# Depdc7, DEP domain-containing protein 7, Rattus norvegicus

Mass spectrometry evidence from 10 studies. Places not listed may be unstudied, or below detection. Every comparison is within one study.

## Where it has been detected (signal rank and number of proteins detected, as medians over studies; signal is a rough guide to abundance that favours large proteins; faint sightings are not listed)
* liver [#2300 of 3600 (8 studies, middle half 1800 to 2700)]
* kidney [#4200 of 7600 (2 studies, 4000 to 4400)]
* kidney tubules [#3700 of 5900 (1 study)]